Title: nup35.L Nucleoporin NUP53 in Xenopus laevis [Q90XA9]

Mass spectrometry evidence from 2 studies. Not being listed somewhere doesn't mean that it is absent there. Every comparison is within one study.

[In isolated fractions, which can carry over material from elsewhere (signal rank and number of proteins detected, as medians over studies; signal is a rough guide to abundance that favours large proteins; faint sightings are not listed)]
  egg extract, sucrose gradient fraction: #340 of 2000 (1 study)

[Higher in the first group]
  Ran-L43E and PEG 3350 (lamin assembly conditions) vs buffer only [sucrose gradient fraction 10 of interphase egg extract from Xenopus laevis]: 4.8-fold (n=3)

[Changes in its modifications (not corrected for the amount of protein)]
  S247 phosphorylation (Q90XA9): Gwl depletion vs control antibody, 4 h after germinal vesicle breakdown [progesterone-matured Xenopus laevis oocytes injected with HA-TRIM21 mRNA]: 18-fold lower (n=5)
  S250 phosphorylation (Q90XA9): Gwl depletion vs control antibody, at germinal vesicle breakdown [progesterone-matured Xenopus laevis oocytes injected with HA-TRIM21 mRNA]: 30-fold lower (n=5)
  S250 phosphorylation (Q90XA9): Gwl depletion vs control antibody, 4 h after germinal vesicle breakdown [progesterone-matured Xenopus laevis oocytes injected with HA-TRIM21 mRNA]: 32-fold lower (n=5)
  T248 phosphorylation (Q90XA9): Gwl depletion vs control antibody, at germinal vesicle breakdown [progesterone-matured Xenopus laevis oocytes injected with HA-TRIM21 mRNA]: 9.7-fold lower (n=5)
  T248 phosphorylation (Q90XA9): Gwl depletion vs control antibody, 4 h after germinal vesicle breakdown [progesterone-matured Xenopus laevis oocytes injected with HA-TRIM21 mRNA]: 18-fold lower (n=5)
  T256 phosphorylation (Q90XA9): Gwl depletion vs control antibody, at germinal vesicle breakdown [progesterone-matured Xenopus laevis oocytes injected with HA-TRIM21 mRNA]: 3.7-fold lower (n=5)
  T271 phosphorylation (Q90XA9): Gwl depletion vs control antibody, at germinal vesicle breakdown [progesterone-matured Xenopus laevis oocytes injected with HA-TRIM21 mRNA]: 12-fold lower (n=5)
  T271 phosphorylation (Q90XA9): Gwl depletion vs control antibody, 4 h after germinal vesicle breakdown [progesterone-matured Xenopus laevis oocytes injected with HA-TRIM21 mRNA]: 22-fold lower (n=5)
  T286 phosphorylation (Q90XA9): Gwl depletion vs control antibody, at germinal vesicle breakdown [progesterone-matured Xenopus laevis oocytes injected with HA-TRIM21 mRNA]: 9.4-fold lower (n=5)
  T286 phosphorylation (Q90XA9): Gwl depletion vs control antibody, 4 h after germinal vesicle breakdown [progesterone-matured Xenopus laevis oocytes injected with HA-TRIM21 mRNA]: 18-fold lower (n=5)
  T288 phosphorylation (Q90XA9): Gwl depletion vs control antibody, at germinal vesicle breakdown [progesterone-matured Xenopus laevis oocytes injected with HA-TRIM21 mRNA]: quantified only in control GVBD (n=5)
  T288 phosphorylation (Q90XA9): Gwl depletion vs control antibody, 4 h after germinal vesicle breakdown [progesterone-matured Xenopus laevis oocytes injected with HA-TRIM21 mRNA]: quantified only in control GVBD+4h (n=5)